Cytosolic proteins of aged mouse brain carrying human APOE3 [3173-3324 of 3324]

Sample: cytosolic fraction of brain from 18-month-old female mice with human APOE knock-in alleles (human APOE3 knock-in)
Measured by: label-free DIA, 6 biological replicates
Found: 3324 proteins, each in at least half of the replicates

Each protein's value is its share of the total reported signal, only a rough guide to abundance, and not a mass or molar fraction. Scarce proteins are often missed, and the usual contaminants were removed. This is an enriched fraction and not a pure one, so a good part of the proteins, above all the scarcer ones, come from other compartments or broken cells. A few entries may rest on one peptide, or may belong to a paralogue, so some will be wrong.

rank	gene	accession	name	share (ppm)
3173	Map4k2	Q61161	Mitogen-activated protein kinase kinase kinase kinase 2	4.7
3174	Cdkl5	Q3UTQ8	Cyclin-dependent kinase-like 5	4.7
3175	Ahsa2	Q8N9S3	Activator of 90 kDa heat shock protein ATPase homolog 2	4.7
3176	Slc1a1	P51906	Excitatory amino acid transporter 3	4.7
3177	Map4k4	P97820	Mitogen-activated protein kinase kinase kinase kinase 4	4.7
3178	Pbx1	P41778	Pre-B-cell leukemia transcription factor 1	4.7
3179	Chrm4	P32211	Muscarinic acetylcholine receptor M4	4.6
3180	Magi2	Q9WVQ1	Membrane-associated guanylate kinase, WW and PDZ domain-containing protein 2	4.6
3181	Gipc1	Q9Z0G0	PDZ domain-containing protein GIPC1	4.6
3182	Ist1	Q9CX00	IST1 homolog	4.6
3183	Pex14	Q9R0A0	Peroxisomal membrane protein PEX14	4.5
3184	Cpsf7	Q8BTV2	Cleavage and polyadenylation specificity factor subunit 7	4.5
3185	Selenom	Q8VHC3	Selenoprotein M	4.5
3186	Rragd	Q7TT45	Ras-related GTP-binding protein D	4.5
3187	Ranbp6	Q8BIV3	Ran-binding protein 6	4.5
3188	Zftraf1	P0DW87	Zinc finger TRAF-type-containing protein 1	4.5
3189	Bag3	Q9JLV1	BAG family molecular chaperone regulator 3	4.5
3190	Cend1	Q9JKC6	Cell cycle exit and neuronal differentiation protein 1	4.5
3191	Kctd8	Q50H33	BTB/POZ domain-containing protein KCTD8	4.4
3192	Ano8	Q6PB70	Anoctamin-8	4.4
3193	Inpp5a	Q7TNC9	Inositol polyphosphate-5-phosphatase A	4.4
3194	Rapgef4	Q9EQZ6	Rap guanine nucleotide exchange factor 4	4.4
3195	Fam171a2	A2A699	Protein FAM171A2	4.4
3196	Dop1a	Q8BL99	Protein DOP1A	4.4
3197	Sbds	P70122	Ribosome maturation protein SBDS	4.4
3198	Usp13	Q5BKP2	Ubiquitin carboxyl-terminal hydrolase 13	4.3
3199	Angel2	Q8K1C0	Protein angel homolog 2	4.3
3200	Tstd3	Q9D0B5	Thiosulfate sulfurtransferase/rhodanese-like domain-containing protein 3	4.3
3201	Dynlt1	P51807	Dynein light chain Tctex-type 1	4.3
3202	Ppp1r3e	Q8BRJ4	Protein phosphatase 1 regulatory subunit 3E	4.2
3203	Snx18	Q91ZR2	Sorting nexin-18	4.2
3204	Arf2	Q8BSL7	ADP-ribosylation factor 2	4.2
3205	Mrpl12	Q9DB15	Large ribosomal subunit protein bL12m	4.1
3206	Golph3	Q9CRA5	Golgi phosphoprotein 3	4.1
3207	Fam177a1	Q8BR63	Protein FAM177A1	3.9
3208	Mta2	Q9R190	Metastasis-associated protein MTA2	3.9
3209	Shank1	D3YZU1	SH3 and multiple ankyrin repeat domains protein 1	3.9
3210	Dpy30	Q99LT0	Protein dpy-30 homolog	3.9
3211	Gbf1	Q6DFZ1	Golgi-specific brefeldin A-resistance guanine nucleotide exchange factor 1	3.9
3212	Gatm	Q9D964	Glycine amidinotransferase, mitochondrial	3.9
3213	Mpp3	O88910	MAGUK p55 subfamily member 3	3.9
3214	Ptrh2	Q8R2Y8	Peptidyl-tRNA hydrolase 2, mitochondrial	3.9
3215	Gnpat	P98192	Dihydroxyacetone phosphate acyltransferase	3.9
3216	Cptp	Q8BS40	Ceramide-1-phosphate transfer protein	3.9
3217	Rps6ka3	P18654	Ribosomal protein S6 kinase alpha-3	3.9
3218	Mtss1	Q8R1S4	Protein MTSS 1	3.8
3219	Cpt1a	P97742	Carnitine O-palmitoyltransferase 1, liver isoform	3.8
3220	Rsl1d1	Q8BVY0	Ribosomal L1 domain-containing protein 1	3.8
3221	Slc7a10	P63115	Asc-type amino acid transporter 1	3.8
3222	Snw1	Q9CSN1	SNW domain-containing protein 1	3.8
3223	Sema4a	Q62178	Semaphorin-4A	3.8
3224	Bin2	D3Z6Q9	Bridging integrator 2	3.7
3225	Ndufb9	Q9CQJ8	NADH dehydrogenase [ubiquinone] 1 beta subcomplex subunit 9	3.7
3226	Wwc1	Q5SXA9	Protein KIBRA	3.7
3227	Arhgef18	Q6P9R4	Rho guanine nucleotide exchange factor 18	3.6
3228	Znfx1	Q8R151	NFX1-type zinc finger-containing protein 1	3.6
3229	Mrps28	Q9CY16	Small ribosomal subunit protein bS1m	3.6
3230	Stard5	Q9EPQ7	StAR-related lipid transfer protein 5	3.6
3231	Naa35	Q6PHQ8	N-alpha-acetyltransferase 35, NatC auxiliary subunit	3.5
3232	Bbs7	Q8K2G4	BBSome complex member BBS7	3.5
3233	Mybbp1a	Q7TPV4	Myb-binding protein 1A	3.5
3234	Ston2	Q8BZ60	Stonin-2	3.4
3235	Frmd4a	Q8BIE6	FERM domain-containing protein 4A	3.4
3236	Rrp1	P56183	Ribosomal RNA processing protein 1 homolog A	3.4
3237	Cd38	P56528	ADP-ribosyl cyclase/cyclic ADP-ribose hydrolase 1	3.4
3238	Ndufaf2	Q59J78	NADH dehydrogenase [ubiquinone] 1 alpha subcomplex assembly factor 2	3.4
3239	Fchsd2	Q3USJ8	F-BAR and double SH3 domains protein 2	3.3
3240	Slc4a3	P16283	Anion exchange protein 3	3.3
3241	Dcaf8	Q8N7N5	DDB1- and CUL4-associated factor 8	3.3
3242	Slc25a18	Q9DB41	Mitochondrial glutamate carrier 2	3.2
3243	Lsm6	P62313	U6 snRNA-associated Sm-like protein LSm6	3.2
3244	Smg9	Q9DB90	Nonsense-mediated mRNA decay factor SMG9	3.2
3245	Sacs	Q9JLC8	Sacsin	3.2
3246	Slc35f1	Q8BGK5	Solute carrier family 35 member F1	3.2
3247	Rint1	Q8BZ36	RAD50-interacting protein 1	3.2
3248	Shoc2	O88520	Leucine-rich repeat protein SHOC-2	3.1
3249	Gabra3	P26049	Gamma-aminobutyric acid receptor subunit alpha-3	3.1
3250	Neo1	P97798	Neogenin	3.1
3251	Cp	Q61147	Ceruloplasmin	3
3252	Trmt1l	A2RSY6	tRNA (guanine(27)-N(2))-dimethyltransferase	3
3253	Gabpa	Q00422	GA-binding protein alpha chain	3
3254	Scarb2	O35114	Lysosome membrane protein 2	2.9
3255	Vps33a	Q9D2N9	Vacuolar protein sorting-associated protein 33A	2.9
3256	Coq5	Q9CXI0	2-methoxy-6-polyprenyl-1,4-benzoquinol methylase, mitochondrial	2.9
3257	Atf2	P16951	Cyclic AMP-dependent transcription factor ATF-2	2.8
3258	Coq7	P97478	NADPH-dependent 3-demethoxyubiquinone 3-hydroxylase, mitochondrial	2.8
3259	Atl3	Q91YH5	Atlastin-3	2.8
3260	Adcy8	P97490	Adenylate cyclase type 8	2.8
3261	Nr3c1	P06537	Glucocorticoid receptor	2.7
3262	Sec14l1	A8Y5H7	SEC14-like protein 1	2.7
3263	Plin4	O88492	Perilipin-4	2.7
3264	Mon1b	Q8BMQ8	Vacuolar fusion protein MON1 homolog B	2.7
3265	Sec61a1	P61620	Protein transport protein Sec61 subunit alpha isoform 1	2.7
3266	Slc25a46	Q9CQS4	Mitochondrial outer membrane protein SLC25A46	2.7
3267	Ubxn4	Q8VCH8	UBX domain-containing protein 4	2.7
3268	Kif3c	O35066	Kinesin-like protein KIF3C	2.6
3269	Mvb12b	Q6KAU4	Multivesicular body subunit 12B	2.6
3270	Arfgap3	Q9D8S3	ADP-ribosylation factor GTPase-activating protein 3	2.6
3271	H2ax	P27661	Histone H2AX	2.6
3272	Strip2	Q8C9H6	Striatin-interacting proteins 2	2.4
3273	Pcsk2	P21661	Neuroendocrine convertase 2	2.4
3274	Dcx	O88809	Neuronal migration protein doublecortin	2.3
3275	Crabp1	P62965	Cellular retinoic acid-binding protein 1	2.3
3276	Commd1	Q8K4M5	COMM domain-containing protein 1	2.3
3277	Sp4	Q62445	Transcription factor Sp4	2.3
3278	Mydgf	Q9CPT4	Myeloid-derived growth factor	2.2
3279	Atxn3	Q9CVD2	Ataxin-3	2.2
3280	Telo2	Q9DC40	Telomere length regulation protein TEL2 homolog	2.2
3281	Glcci1	Q8K3I9	Glucocorticoid-induced transcript 1 protein	2.2
3282	Snrpf	P62307	Small nuclear ribonucleoprotein F	2.2
3283	Slc33a1	Q99J27	Acetyl-coenzyme A transporter 1	2.1
3284	Yes1	Q04736	Tyrosine-protein kinase Yes	2.1
3285	Serpinb10	Q8K1K6	Serpin B10	2.1
3286	Cdc37l1	Q9CZP7	Hsp90 co-chaperone Cdc37-like 1	2.1
3287	Rmdn3	Q3UJU9	Regulator of microtubule dynamics protein 3	2
3288	Spata2l	Q8BNN1	Spermatogenesis-associated protein 2-like protein	2
3289	Ttc8	Q8VD72	Tetratricopeptide repeat protein 8	2
3290	Ctnnd1	P30999	Catenin delta-1	1.8
3291	Fbxw11	Q5SRY7	F-box/WD repeat-containing protein 11	1.8
3292	Arih2	Q9Z1K6	E3 ubiquitin-protein ligase ARIH2	1.8
3293	Chgb	P16014	Secretogranin-1	1.8
3294	Scpep1	Q920A5	Retinoid-inducible serine carboxypeptidase	1.7
3295	Ptpn1	P35821	Tyrosine-protein phosphatase non-receptor type 1	1.7
3296	Bloc1s3	Q5U5M8	Biogenesis of lysosome-related organelles complex 1 subunit 3	1.6
3297	Bpifb9a	Q80XI7	Vomeromodulin	1.5
3298	Cnot11	Q9CWN7	CCR4-NOT transcription complex subunit 11	1.5
3299	Ltn1	Q6A009	E3 ubiquitin-protein ligase listerin	1.5
3300	Npc1	O35604	NPC intracellular cholesterol transporter 1	1.4
3301	Zc3hc1	Q80YV2	Zinc finger C3HC-type protein 1	1.3
3302	Map3k4	O08648	Mitogen-activated protein kinase kinase kinase 4	1.3
3303	Arhgef10l	A2AWP8	Rho guanine nucleotide exchange factor 10-like protein	1.3
3304	Sf3b5	Q923D4	Splicing factor 3B subunit 5	1.2
3305	Stx5	Q8K1E0	Syntaxin-5	1.2
3306	Unc119	Q9Z2R6	Protein unc-119 homolog A	1.2
3307	Gprasp2	Q8BUY8	G-protein coupled receptor-associated sorting protein 2	1.1
3308	Maged1	Q9QYH6	Melanoma-associated antigen D1	1.1
3309	Ube2e3	P52483	Ubiquitin-conjugating enzyme E2 E3	1.1
3310	Serping1	P97290	Plasma protease C1 inhibitor	1.1
3311	Nelfa	Q8BG30	Negative elongation factor A	1.1
3312	Dpm1	O70152	Dolichol-phosphate mannosyltransferase subunit 1	1.1
3313	Focad	A2AKG8	Focadhesin	1.1
3314	Ptpn4	Q9WU22	Tyrosine-protein phosphatase non-receptor type 4	0.99
3315	Dcun1d3	Q8K0V2	DCN1-like protein 3	0.96
3316	Xrcc5	P27641	X-ray repair cross-complementing protein 5	0.93
3317	Adcy2	Q80TL1	Adenylate cyclase type 2	0.87
3318	Phospho2	Q9D9M5	Pyridoxal phosphate phosphatase PHOSPHO2	0.86
3319	Echdc2	Q3TLP5	Enoyl-CoA hydratase domain-containing protein 2, mitochondrial	0.86
3320	Clec16a	Q80U30	Protein CLEC16A	0.77
3321	Ssh1	Q76I79	Protein phosphatase Slingshot homolog 1	0.57
3322	Ptgs1	P22437	Prostaglandin G/H synthase 1	0.52
3323	Pde5a	Q8CG03	cGMP-specific 3',5'-cyclic phosphodiesterase	0.51
3324	Lipa	Q9Z0M5	Lysosomal acid lipase/cholesteryl ester hydrolase	0.48